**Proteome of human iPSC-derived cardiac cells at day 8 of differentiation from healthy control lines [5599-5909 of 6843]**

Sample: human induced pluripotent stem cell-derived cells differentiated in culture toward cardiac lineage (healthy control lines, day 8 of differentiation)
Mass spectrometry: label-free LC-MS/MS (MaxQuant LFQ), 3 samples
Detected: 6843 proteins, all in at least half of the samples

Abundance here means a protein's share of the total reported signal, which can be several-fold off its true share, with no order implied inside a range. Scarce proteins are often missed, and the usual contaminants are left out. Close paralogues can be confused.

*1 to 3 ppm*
ACE2 [Q9BYF1]
ACTR5 [Q9H9F9]
AGA [P20933]
AGO1 [Q9UL18]
ALPK2 [Q86TB3]
ALS2 [Q96Q42]
ANKRD50 [Q9ULJ7]
AP1S1 [P61966]
AP3B2 [Q13367]
APIP [Q96GX9]
APOL2 [Q9BQE5]
ARFGAP3 [Q9NP61]
ARID4B [Q4LE39]
ARL14EP [Q8N8R7]
ARL15 [Q9NXU5]
ARMH3 [Q5T2E6]
ATF6 [P18850]
ATG101 [Q9BSB4]
ATP11C [Q8NB49]
AVEN [Q9NQS1]
B3GALT1 [Q9Y5Z6]
BAIAP2 [Q9UQB8]
BAIAP2L1 [Q9UHR4]
BANP [Q8N9N5]
BBC3 [Q9BXH1]
BCL2L12 [Q9HB09]
BICD1 [Q96G01]
BLOC1S1 [P78537]
BMP10 [O95393]
C1orf50 [Q9BV19]
C2orf49 [Q9BVC5]
C5orf24 [Q7Z6I8]
CABIN1 [Q9Y6J0]
CASC3 [O15234]
CASP9 [P55211]
CC2D1B [Q5T0F9]
CCDC3 [Q9BQI4]
CCDC71L [Q8N9Z2]
CCNB2 [O95067]
CDC37L1 [Q7L3B6]
CDC42BPA [Q5VT25]
CDC45 [O75419]
CDH6 [P55285]
CDK2AP1/CDK2AP2 [O14519]
CDON [Q4KMG0]
CEND1 [Q8N111]
CEP68 [Q76N32]
CERS6 [Q6ZMG9]
CHKA [P35790]
CHMP3 [Q9Y3E7]
CHN1 [P15882]
CHTF8 [P0CG13]
CKS1B [P61024]
CLDND1 [Q9NY35]
COA4 [Q9NYJ1]
CPEB4 [Q17RY0]
CRISPLD1 [Q9H336]
CTSV [O60911]
CUSTOS [Q96C57]
CXCL12 [P48061]
CYP2J2 [P51589]
DAGLB [Q8NCG7]
DDA1 [Q9BW61]
DHRS11 [Q6UWP2]
DMAC2 [Q9NW81]
DNAJB5 [O75953]
DOHH [Q9BU89]
DPH2 [Q9BQC3]
DPY19L4 [Q7Z388]
DTL [Q9NZJ0]
DXO [O77932]
EBF2/EBF3/EBF1 [Q9HAK2]
EDRF1 [Q3B7T1]
EIF4EBP1 [Q13541]
EIF4EBP2 [Q13542]
ELAVL2/ELAVL4 [Q12926]
ENTPD4 [Q9Y227]
EPHA1 [P21709]
FAM171A2 [A8MVW0]
FAM210B [Q96KR6]
FAM241B [Q96D05]
FAM32A [Q9Y421]
FAM83D [Q9H4H8]
FAT3 [Q8TDW7]
FBN1 [P35555]
FBXL12 [Q9NXK8]
FBXW11 [Q9UKB1]
FBXW8 [Q8N3Y1]
FER [P16591]
FERMT1 [Q9BQL6]
FLT1 [P17948]
FNBP4 [Q8N3X1]
FOXJ3 [Q9UPW0]
FOXP4 [Q8IVH2]
FRMD8 [Q9BZ67]
FRYL [O94915]
FSAF1 [Q8NDD1]
GALNT11 [Q8NCW6]
GAP43 [P17677]
GATA4 [P43694]
GCC1 [Q96CN9]
GEMIN7 [Q9H840]
GET1 [O00258]
GNAO1 [P09471]
GPATCH1 [Q9BRR8]
GPATCH4 [Q5T3I0]
GPCPD1 [Q9NPB8]
GRPEL2 [Q8TAA5]
GTSE1 [Q9NYZ3]
HDAC3 [O15379]
HECTD4 [Q9Y4D8]
HIP1R [O75146]
HMMR [O75330]
HNMT [P50135]
HPS6 [Q86YV9]
HSPB6 [O14558]
HTRA3 [P83110]
IFT172 [Q9UG01]
IFT52 [Q9Y366]
IFT81 [Q8WYA0]
IGSF3 [O75054]
INPP4A [Q96PE3]
INPP5F [Q9Y2H2]
ISCU [Q9H1K1]
ISG20L2 [Q9H9L3]
ISL1 [P61371]
ITFG2 [Q969R8]
KAT2A [Q92830]
KBTBD4 [Q9NVX7]
KBTBD7 [Q8WVZ9]
KCMF1 [Q9P0J7]
KDM2B [Q8NHM5]
KDM4B [O94953]
KDM6A [O15550]
KDM8 [Q8N371]
KHDRBS2 [Q5VWX1]
KIF14 [Q15058]
L1RE1 [Q9UN81]
L3MBTL3 [Q96JM7]
LENG9 [Q96B70]
LGALS8 [O00214]
LIFR [P42702]
LIG4 [P49917]
LIPG [Q9Y5X9]
LTV1 [Q96GA3]
LYRM4 [Q9HD34]
LZTS2 [Q9BRK4]
MAF1 [Q9H063]
MARK1 [Q9P0L2]
MARS2 [Q96GW9]
MASTL [Q96GX5]
MBNL2/MBNL1 [Q5VZF2]
MEX3C [Q5U5Q3]
MGAT1 [P26572]
MIEF2 [Q96C03]
MOSPD2 [Q8NHP6]
MTERF3 [Q96E29]
MTMR3 [Q13615]
MYSM1 [Q5VVJ2]
N4BP1 [O75113]
NAV2 [Q8IVL1]
NBEA [Q8NFP9]
NCAPD3 [P42695]
NCBP2AS2 [Q69YL0]
NECAP1 [Q8NC96]
NEU1 [Q99519]
NFXL1 [Q6ZNB6]
NISCH [Q9Y2I1]
NOL4L [Q96MY1]
NOTCH2 [Q04721]
NOVA1 [P51513]
NR0B1 [P51843]
NUDT16 [Q96DE0]
NUFIP1 [Q9UHK0]
NUS1 [Q96E22]
NYNRIN [Q9P2P1]
OSBPL2 [Q9H1P3]
OTULIN [Q96BN8]
PAIP2 [Q9BPZ3]
PANK1 [Q8TE04]
PCNX3 [Q9H6A9]
PDCD2L [Q9BRP1]
PDE4DIP [Q5VU43]
PEX12 [O00623]
PGAM2 [P15259]
PHKG2 [P15735]
PIAS2 [O75928]
PIK3CB [P42338]
PIKFYVE [Q9Y2I7]
PINX1 [Q96BK5]
PIP5K1C [O60331]
PLEKHA1 [Q9HB21]
PLEKHF1 [Q96S99]
PLS1 [Q14651]
PLXDC2 [Q6UX71]
PLXNC1 [O60486]
PNPLA2 [Q96AD5]
POLE2 [P56282]
POLE4 [Q9NR33]
POLR3D [P05423]
POM121C [A8CG34]
PPFIBP2 [Q8ND30]
PPP1R14B [Q96C90]
PPP2R3A [Q06190]
PRKAA2 [P54646]
PRMT7 [Q9NVM4]
PROM1 [O43490]
PROS1 [P07225]
PRSS56 [P0CW18]
PTS [Q03393]
RAB25 [P57735]
RAB32 [Q13637]
RAB39A [Q14964]
RAB4B [P61018]
RABGEF1 [Q9UJ41]
RABL2A/RABL2B [Q9UBK7]
RAD23A [P54725]
RALGAPA1 [Q6GYQ0]
RECQL5 [O94762]
RHPN2 [Q8IUC4]
RMI1 [Q9H9A7]
RNF220 [Q5VTB9]
RNF25 [Q96BH1]
RP9 [Q8TA86]
RPS6KA4 [O75676]
RRP36 [Q96EU6]
RSPO3 [Q9BXY4]
RYBP [Q8N488]
SCAP [Q12770]
SDSL [Q96GA7]
SELENOS [Q9BQE4]
SERAC1 [Q96JX3]
SESN2 [P58004]
SFXN2 [Q96NB2]
SHPRH [Q149N8]
SIX5 [Q8N196]
SKA1 [Q96BD8]
SLC16A2 [P36021]
SLC1A4 [P43007]
SLC25A21 [Q9BQT8]
SLC25A46 [Q96AG3]
SLC27A6 [Q9Y2P4]
SLC30A5 [Q8TAD4]
SLC44A1 [Q8WWI5]
SLC67A1 [Q96BI1]
SLC7A3 [Q8WY07]
SMDT1 [Q9H4I9]
SMOC2 [Q9H3U7]
SNX24 [Q9Y343]
SOS1 [Q07889]
SPG11 [Q96JI7]
SPINT2 [O43291]
SPTY2D1 [Q68D10]
SRA1 [Q9HD15]
SREBF2 [Q12772]
SRGAP1 [Q7Z6B7]
SSH3 [Q8TE77]
ST6GALNAC3 [Q8NDV1]
STEEP1 [Q9H5V9]
STK33 [Q9BYT3]
STON1 [Q9Y6Q2]
SUPT7L [O94864]
TAF6L [Q9Y6J9]
TBCEL [Q5QJ74]
TENM4 [Q6N022]
THEM6 [Q8WUY1]
TLE3 [Q04726]
TLE5 [Q08117]
TMEM128 [Q5BJH2]
TMEM161A [Q9NX61]
TMEM181 [Q9P2C4]
TMEM231 [Q9H6L2]
TMEM259 [Q4ZIN3]
TMEM68 [Q96MH6]
TOR2A [Q5JU69]
TRIM3 [O75382]
TRIM32 [Q13049]
TSC1 [Q92574]
TSC22D3 [Q99576]
TSEN34 [Q9BSV6]
TSSC4 [Q9Y5U2]
TTC14 [Q96N46]
TTC7B [Q86TV6]
TTYH3 [Q9C0H2]
TUBGCP6 [Q96RT7]
TUT1 [Q9H6E5]
UBAC1 [Q9BSL1]
UBE2E1 [P51965]
UBE3D [Q7Z6J8]
UNK [Q9C0B0]
UPP1 [Q16831]
UPRT [Q96BW1]
USP25 [Q9UHP3]
VAV2 [P52735]
VCAM1 [P19320]
VTI1A [Q96AJ9]
WASHC3 [Q9Y3C0]
WDR45 [Q9Y484]
WNK2 [Q9Y3S1]
YY2 [O15391]
ZBTB12 [Q9Y330]
ZEB2 [O60315]
ZFAND3 [Q9H8U3]
ZFP64 [Q9NTW7]
ZNF407 [Q9C0G0]
ZNF48 [Q96MX3]
ZNF483 [Q8TF39]
ZNF609 [O15014]
ZNF740 [Q8NDX6]
ZNF836 [Q6ZNA1]
ZNHIT3 [Q15649]